Title: Lipids of dog colon tissue, negative-ion lipidomics

Colon wall tissue was collected from dogs euthanized for unrelated reasons, as one of four sites sampled along the gut. Lipids were measured by reversed-phase (CSH) liquid chromatography with QTOF mass spectrometry in negative ion mode. This mode detects free fatty acids and ceramides strongly, and phosphatidylcholines only weakly.

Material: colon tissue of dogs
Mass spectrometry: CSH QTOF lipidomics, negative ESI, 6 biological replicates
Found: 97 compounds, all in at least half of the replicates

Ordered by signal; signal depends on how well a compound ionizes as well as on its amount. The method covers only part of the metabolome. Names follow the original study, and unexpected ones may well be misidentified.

1. FA 18:0
2. FA 18:1
3. FA 18:2
4. FA 16:0
5. FA 20:4
6. Cer 34:1;O2
7. FA 22:4
8. Cer 36:1;O2
9. Cer 40:0;O2
10. FA 16:1
11. Cer 33:1;O2
12. PE 34:2
13. Cer 34:2;O2
14. Cer 34:0;O2
15. Cer 42:1;O2
16. Cer 38:1
17. Cer 42:2
18. LPC 18:0
19. Cer 32:1;O2
20. Cer 42:0;O2
21. LPE 16:0
22. Cer 40:1;O2
23. Cer 44:1;O2
24. PE 36:3
25. Cer 41:1;O2
26. PC 36:4
27. PC 36:3
28. LPC 16:0
29. Cer 42:2;O2
30. Cer 43:1;O2
31. PE 34:1
32. PC 34:1
33. PE 44:3
34. PC P-36:4 or PC O-36:5
35. PC 32:2
36. LPC 18:1
37. Cer 39:1;O2
38. PE O-38:6
39. Cer 40:2;O2
40. PC 34:4
41. SM 36:2;O2
42. SM 42:2;O2
43. SM 36:1;O2
44. PC 32:0
45. SM 42:1;O2
46. GlcCer 40:1;O2
47. PC P-36:1 or PC O-36:2
48. PC 34:3
49. PC 35:2
50. PC 34:0
51. SM 40:1;O2
52. GlcCer 42:1;O2
53. PC 33:1
54. PC 32:1
55. GlcCer 42:2
56. PC O-38:5
57. SM 38:1;O2
58. PC P-38:3 or PC O-38:4
59. PC P-36:3 or PC O-36:4
60. PE O-40:7
61. PC P-34:2 or PC O-34:3
62. GlcCer 41:1;O2
63. SM 41:1;O2
64. PE O-34:2 or PE P-34:1
65. PC 40:6
66. SM 34:0
67. GlcCer 38:1;O2
68. PC 36:5
69. PE 38:6
70. PC 37:4
71. PE O-38:2
72. LPC 20:1
73. PE O-34:2
74. PC O-34:2
75. LPC 16:1
76. PE O-40:4
77. LPC 20:3
78. PC O-32:0
79. PC P-34:0 or PC O-34:1
80. PC P-40:3 or PC O-40:4
81. SM 42:2
82. SM 33:1;O2
83. SM 32:1;O2
84. PC 33:2
85. SM 39:1;O2
86. PC 37:2
87. SM 41:2;O2
88. PC 35:1
89. SM 34:2;O2
90. SM 42:0;O2
91. PC 35:4
92. SM 38:0;O2
93. SM 43:1;O2
94. PC 40:4
95. LPC 20:2
96. PC 40:7
97. PC 40:5

Free fatty acids (18:0, 18:1, 18:2, 16:0, 20:4) account for most of the signal, and a series of ceramides follows, led by Cer 34:1, Cer 36:1 and Cer 40:0. Phospholipids rank low, with PE 34:2 the most prominent. Whole tissue was sampled, so luminal material may contribute.